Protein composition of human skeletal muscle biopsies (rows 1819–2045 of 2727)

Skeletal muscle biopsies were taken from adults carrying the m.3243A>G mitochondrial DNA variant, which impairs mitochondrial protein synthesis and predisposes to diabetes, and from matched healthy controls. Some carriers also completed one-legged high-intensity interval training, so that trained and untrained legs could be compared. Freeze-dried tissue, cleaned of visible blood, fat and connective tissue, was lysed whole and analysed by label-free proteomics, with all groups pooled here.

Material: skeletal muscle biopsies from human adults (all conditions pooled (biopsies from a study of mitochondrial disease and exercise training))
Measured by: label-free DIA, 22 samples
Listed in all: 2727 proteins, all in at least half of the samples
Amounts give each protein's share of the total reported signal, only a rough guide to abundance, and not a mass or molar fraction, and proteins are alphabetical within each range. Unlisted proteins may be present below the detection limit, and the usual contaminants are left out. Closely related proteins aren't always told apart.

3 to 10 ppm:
sn-1-specific diacylglycerol lipase ABHD11 (ABHD11) [Q8NFV4]
Actin-binding LIM protein 1 (ABLIM1) [O14639]
Agrin (AGRN) [O00468]
Angiotensinogen (AGT) [P01019]
S-adenosylhomocysteine hydrolase-like protein 1 (AHCYL1) [O43865]
RAC-beta serine/threonine-protein kinase (AKT2) [P31751]
AP-2 complex subunit beta (AP2B1) [P63010]
Serum amyloid P-component (APCS) [P02743]
Methylthioribulose-1-phosphate dehydratase (APIP) [Q96GX9]
ADP-ribosylation factor 4 (ARF4) [P18085]
E3 ubiquitin-protein ligase ARIH1 (ARIH1) [Q9Y4X5]
Actin-related protein 2/3 complex subunit 4 (ARPC4) [P59998]
Asporin (ASPN) [Q9BXN1]
Protein ATP1B4 (ATP1B4) [Q9UN42]
Plasma membrane calcium-transporting ATPase 2 (ATP2B2) [Q01814]
V-type proton ATPase subunit H (ATP6V1H) [Q9UI12]
ATP synthase mitochondrial F1 complex assembly factor 2 (ATPAF2) [Q8N5M1]
BRO1 domain-containing protein BROX (BROX) [Q5VW32]
C4b-binding protein alpha chain (C4BPA) [P04003]
Uncharacterized protein C4orf54 (C4orf54) [D6RIA3]
Uncharacterized protein C6orf136 (C6orf136) [Q5SQH8]
Voltage-dependent L-type calcium channel subunit alpha-1F (CACNA1F) [O60840]
Calcyclin-binding protein (CACYBP) [Q9HB71]
Cullin-associated NEDD8-dissociated protein 1 (CAND1) [Q86VP6]
Cell division cycle and apoptosis regulator protein 1 (CCAR1) [Q8IX12]
Copper chaperone for superoxide dismutase (CCS) [O14618]
Cardiac-enriched FHL2-interacting protein (CEFIP) [Q711Q0]
Liver carboxylesterase 1 (CES1) [P23141]
Complement factor H (CFH) [P08603]
Coiled-coil-helix-coiled-coil-helix domain-containing protein 7 (CHCHD7) [Q9BUK0]
Charged multivesicular body protein 1b (CHMP1B) [Q7LBR1]
Anamorsin (CIAPIN1) [Q6FI81]
Mitochondrial disaggregase (CLPB) [Q9H078]
Cytochrome c oxidase assembly factor 5 (COA5) [Q86WW8]
Bifunctional coenzyme A synthase (COASY) [Q13057]
COMM domain-containing protein 9 (COMMD9) [Q9P000]
Coatomer subunit alpha (COPA) [P53621]
Coatomer subunit beta (COPB1) [P53618]
Copine-1 (CPNE1) [Q99829]
Cardiotrophin-1 (CTF1) [Q16619]
Cullin-1 (CUL1) [Q13616]
Aspartate--tRNA ligase, mitochondrial (DARS2) [Q6PI48]
Putative hydrolase DDAH2 (DDAH2) [O95865]
DDRGK domain-containing protein 1 (DDRGK1) [Q96HY6]
Dihydroorotate dehydrogenase (quinone), mitochondrial (DHODH) [Q02127]
Dehydrogenase/reductase SDR family member 4 (DHRS4) [Q9BTZ2]
Dynein light chain Tctex-type 1 (DYNLT1) [P63172]
Early endosome antigen 1 (EEA1) [Q15075]
EF-hand domain-containing protein D2 (EFHD2) [Q96C19]
Egl nine homolog 1 (EGLN1) [Q9GZT9]
EH domain-binding protein 1-like protein 1 (EHBP1L1) [Q8N3D4]
Translation initiation factor eIF2B subunit alpha (EIF2B1) [Q14232]
Eukaryotic translation initiation factor 2 subunit 2 (EIF2S2) [P20042]
Eukaryotic translation initiation factor 3 subunit B (EIF3B) [P55884]
ER membrane protein complex subunit 1 (EMC1) [Q8N766]
Echinoderm microtubule-associated protein-like 2 (EML2) [O95834]
Endoplasmic reticulum aminopeptidase 1 (ERAP1) [Q9NZ08]
Endoplasmic reticulum-Golgi intermediate compartment protein 1 (ERGIC1) [Q969X5]
ERI1 exoribonuclease 3 (ERI3) [O43414]
Extended synaptotagmin-1 (ESYT1) [Q9BSJ8]
Extended synaptotagmin-2 (ESYT2) [A0FGR8]
RNA-binding protein EWS (EWSR1) [Q01844]
Coagulation factor XIII A chain (F13A1) [P00488]
Protein FAM114A2 (FAM114A2) [Q9NRY5]
Protein FAM136A (FAM136A) [Q96C01]
F-box only protein 3 (FBXO3) [Q9UK99]
Fermitin family homolog 2 (FERMT2) [Q96AC1]
Protein farnesyltransferase/geranylgeranyltransferase type-1 subunit alpha (FNTA) [P49354]
Alpha-ketoglutarate-dependent dioxygenase FTO (FTO) [Q9C0B1]
Galactokinase (GALK1) [P51570]
Stalled ribosome sensor GCN1 (GCN1) [Q92616]
Glia maturation factor beta (GMFB) [P60983]
Heme oxygenase 2 (HMOX2) [P30519]
Heterogeneous nuclear ribonucleoprotein H (HNRNPH1) [P31943]
Homer protein homolog 1 (HOMER1) [Q86YM7]
Homer protein homolog 2 (HOMER2) [Q9NSB8]
17S U2 SnRNP complex component HTATSF1 (HTATSF1) [O43719]
E3 ubiquitin-protein ligase HUWE1 (HUWE1) [Q7Z6Z7]
Hypoxia up-regulated protein 1 (HYOU1) [Q9Y4L1]
Interleukin enhancer-binding factor 3 (ILF3) [Q12906]
Immunity-related GTPase family Q protein (IRGQ) [Q8WZA9]
Protein jagunal homolog 1 (JAGN1) [Q8N5M9]
BTB/POZ domain-containing protein KCTD12 (KCTD12) [Q96CX2]
KH domain-containing, RNA-binding, signal transduction-associated protein 1 (KHDRBS1) [Q07666]
Kynurenine--oxoglutarate transaminase 1 (KYAT1) [Q16773]
Ragulator complex protein LAMTOR1 (LAMTOR1) [Q6IAA8]
LanC-like protein 2 (LANCL2) [Q9NS86]
Galectin-related protein (LGALSL) [Q3ZCW2]
Lysophospholipid acyltransferase 5 (LPCAT3) [Q6P1A2]
Leucine-rich alpha-2-glycoprotein (LRG1) [P02750]
U6 snRNA-associated Sm-like protein LSm3 (LSM3) [P62310]
U6 snRNA-associated Sm-like protein LSm8 (LSM8) [O95777]
Dual specificity mitogen-activated protein kinase kinase 4 (MAP2K4) [P45985]
Methyl-CpG-binding protein 2 (MECP2) [P51608]
Protein MEMO1 (MEMO1) [Q9Y316]
LRP chaperone MESD (MESD) [Q14696]
Malectin (MLEC) [Q14165]
Neprilysin (MME) [P08473]
Large ribosomal subunit protein uL22m (MRPL22) [Q9NWU5]
Large ribosomal subunit protein mL38 (MRPL38) [Q96DV4]
Large ribosomal subunit protein mL39 (MRPL39) [Q9NYK5]
Large ribosomal subunit protein mL43 (MRPL43) [Q8N983]
Large ribosomal subunit protein uL29m (MRPL47) [Q9HD33]
Small ribosomal subunit protein mS25 (MRPS25) [P82663]
Myotubularin (MTM1) [Q13496]
Myosin-10 (MYH10) [P35580]
N-alpha-acetyltransferase 15, NatA auxiliary subunit (NAA15) [Q9BXJ9]
Gamma-soluble NSF attachment protein (NAPG) [Q99747]
Neutral cholesterol ester hydrolase 1 (NCEH1) [Q6PIU2]
Nuclear factor 1 C-type (NFIC) [P08651]
NHL repeat-containing protein 2 (NHLRC2) [Q8NBF2]
NIF3-like protein 1 (NIF3L1) [Q9GZT8]
Non-POU domain-containing octamer-binding protein (NONO) [Q15233]
Nitric oxide synthase 1 (NOS1) [P29475]
RNA cytosine C(5)-methyltransferase NSUN2 (NSUN2) [Q08J23]
U8 snoRNA-decapping enzyme (NUDT16) [Q96DE0]
Bis(5'-nucleosyl)-tetraphosphatase [asymmetrical] (NUDT2) [P50583]
Nuclear mitotic apparatus protein 1 (NUMA1) [Q14980]
Nucleoredoxin (NXN) [Q6DKJ4]
Platelet-activating factor acetylhydrolase IB subunit alpha1 (PAFAH1B3) [Q15102]
Palmdelphin (PALMD) [Q9NP74]
Protein PBDC1 (PBDC1) [Q9BVG4]
Choline-phosphate cytidylyltransferase A (PCYT1A) [P49585]
PDZ and LIM domain protein 2 (PDLIM2) [Q96JY6]
Pyruvate dehydrogenase phosphatase regulatory subunit, mitochondrial (PDPR) [Q8NCN5]
Phosphoribosylformylglycinamidine synthase (PFAS) [O15067]
6-phosphofructo-2-kinase/fructose-2,6-bisphosphatase 1 (PFKFB1) [P16118]
Pyroglutamyl-peptidase 1 (PGPEP1) [Q9NXJ5]
Membrane-associated progesterone receptor component 1 (PGRMC1) [O00264]
Mitochondrial-processing peptidase subunit alpha (PMPCA) [Q10713]
Polyribonucleotide nucleotidyltransferase 1, mitochondrial (PNPT1) [Q8TCS8]
Peptidyl-prolyl cis-trans isomerase D (PPID) [Q08752]
Protein phosphatase methylesterase 1 (PPME1) [Q9Y570]
Protein phosphatase PTC7 homolog (PPTC7) [Q8NI37]
Protein kinase C theta type (PRKCQ) [Q04759]
DNA-dependent protein kinase catalytic subunit (PRKDC) [P78527]
Phosphoribosyl pyrophosphate synthase-associated protein 2 (PRPSAP2) [O60256]
26S proteasome non-ATPase regulatory subunit 10 (PSMD10) [O75832]
Paraspeckle component 1 (PSPC1) [Q8WXF1]
Prostaglandin reductase 3 (PTGR3) [Q8N4Q0]
Tyrosine-protein phosphatase non-receptor type 11 (PTPN11) [Q06124]
Transcriptional regulator protein Pur-beta (PURB) [Q96QR8]
Protein preY, mitochondrial (PYURF) [Q96I23]
Ras-related protein Rab-5A (RAB5A) [P20339]
Ras-related protein Rab-6B (RAB6B) [Q9NRW1]
Geranylgeranyl transferase type-2 subunit alpha (RABGGTA) [Q92696]
RNA-binding protein Raly (RALY) [Q9UKM9]
Ras-related protein Rap-2b (RAP2B) [P61225]
Retinol dehydrogenase 14 (RDH14) [Q9HBH5]
Rho-related GTP-binding protein RhoB (RHOB) [P62745]
RING-box protein 2 (RNF7) [Q9UBF6]
Isoform of O75116, non-specific serine/threonine protein kinase (ROCK2) [A0A8V8TL90]
Replication protein A 32 kDa subunit (RPA2) [P15927]
Ribose-5-phosphate isomerase (RPIA) [P49247]
GTP-binding protein RAD (RRAD) [P55042]
RuvB-like 2 (RUVBL2) [Q9Y230]
Protein S100-A8 (S100A8) [P05109]
SAP domain-containing ribonucleoprotein (SARNP) [P82979]
Lysosome membrane protein 2 (SCARB2) [Q14108]
Sec1 family domain-containing protein 2 (SCFD2) [Q8WU76]
Sterol carrier protein 2 (SCP2) [P22307]
Protein transport protein Sec23A (SEC23A) [Q15436]
Heparin cofactor 2 (SERPIND1) [P05546]
Serpin H1 (SERPINH1) [P50454]
Splicing factor 3B subunit 2 (SF3B2) [Q13435]
Sodium-dependent phosphate transporter 2 (SLC20A2) [Q08357]
Mitochondrial adenyl nucleotide antiporter SLC25A24 (SLC25A24) [Q6NUK1]
Mitochondrial coenzyme A transporter SLC25A42 (SLC25A42) [Q86VD7]
Protein-lysine N-trimethyltransferase SMYD5 (SMYD5) [Q6GMV2]
Beta-2-syntrophin (SNTB2) [Q13425]
Mitochondrial inner membrane m-AAA protease component paraplegin (SPG7) [Q9UQ90]
Signal transducer and activator of transcription 1-alpha/beta (STAT1) [P42224]
Striatin-3 (STRN3) [Q13033]
Syntaxin-4 (STX4) [Q12846]
ATP-dependent RNA helicase SUPV3L1, mitochondrial (SUPV3L1) [Q8IYB8]
Isoform of Q9NPL8, Complex I assembly factor TIMMDC1, mitochondrial (TIMMDC1) [C9JU35]
Triokinase/FMN cyclase (TKFC) [Q3LXA3]
Isoform of Q15363, Transmembrane p24 trafficking protein 2 (TMED2) [E7EQ72]
Thioredoxin-related transmembrane protein 2 (TMX2) [Q9Y320]
Protein disulfide-isomerase TMX3 (TMX3) [Q96JJ7]
TOM1-like protein 2 (TOM1L2) [Q6ZVM7]
Nucleoprotein TPR (TPR) [P12270]
Trafficking protein particle complex subunit 3 (TRAPPC3) [O43617]
Tumor susceptibility gene 101 protein (TSG101) [Q99816]
Thioredoxin domain-containing protein 12 (TXNDC12) [O95881]
Thioredoxin domain-containing protein 5 (TXNDC5) [Q8NBS9]
NEDD8-activating enzyme E1 catalytic subunit (UBA3) [Q8TBC4]
Ubiquitin-like modifier-activating enzyme 6 (UBA6) [A0AVT1]
Ubiquitin-conjugating enzyme E2 G1 (UBE2G1) [P62253]
Ubiquitin-protein ligase E3A (UBE3A) [Q05086]
Ubiquitin-protein ligase E3C (UBE3C) [Q15386]
E3 ubiquitin-protein ligase UBR3 (UBR3) [Q6ZT12]
Ubiquitin carboxyl-terminal hydrolase isozyme L5 (UCHL5) [Q9Y5K5]
Ubiquinol-cytochrome-c reductase complex assembly factor 3 (UQCC3) [Q6UW78]
Ubiquitin carboxyl-terminal hydrolase 24 (USP24) [Q9UPU5]
Ubiquitin carboxyl-terminal hydrolase 9X (USP9X) [Q93008]
Actin nucleation-promoting factor WASL (WASL) [O00401]

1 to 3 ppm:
Protein argonaute-2 (AGO2) [Q9UKV8]
Proline-rich AKT1 substrate 1 (AKT1S1) [Q96B36]
Cysteine--tRNA ligase, cytoplasmic (CARS1) [P49589]
Citramalyl-CoA lyase, mitochondrial (CLYBL) [Q8N0X4]
COX assembly mitochondrial protein 2 homolog (CMC2) [Q9NRP2]
Cytochrome c oxidase assembly protein COX11, mitochondrial (COX11) [Q9Y6N1]
Delta(24)-sterol reductase (DHCR24) [Q15392]
Developmentally-regulated GTP-binding protein 2 (DRG2) [P55039]
Eukaryotic translation initiation factor 3 subunit I (EIF3I) [Q13347]
Protein flightless-1 homolog (FLII) [Q13045]
Glycogen synthase kinase-3 alpha (GSK3A) [P49840]
Heme-binding protein 1 (HEBP1) [Q9NRV9]
Heat shock 70 kDa protein 12B (HSPA12B) [Q96MM6]
KIF-binding protein (KIFBP) [Q96EK5]
Large ribosomal subunit protein uL13m (MRPL13) [Q9BYD1]
Small ribosomal subunit protein mS35 (MRPS35) [P82673]
RNA-binding protein Musashi homolog 2 (MSI2) [Q96DH6]
Nuclear receptor-binding protein (NRBP1) [Q9UHY1]
Septin-11 (SEPTIN11) [Q9NVA2]
Endophilin-B2 (SH3GLB2) [Q9NR46]
NAD-dependent protein deacetylase sirtuin-2 (SIRT2) [Q8IXJ6]
Sulfide:quinone oxidoreductase, mitochondrial (SQOR) [Q9Y6N5]
Serine/arginine-rich splicing factor 3 (SRSF3) [P84103]
Threonine--tRNA ligase 1, cytoplasmic (TARS1) [P26639]
Acyl-coenzyme A thioesterase THEM4 (THEM4) [Q5T1C6]
Protein THEM6 (THEM6) [Q8WUY1]
Thimet oligopeptidase (THOP1) [P52888]
(E3-independent) E2 ubiquitin-conjugating enzyme (UBE2O) [Q9C0C9]
Ubiquitin domain-containing protein UBFD1 (UBFD1) [O14562]
Exportin-4 (XPO4) [Q9C0E2]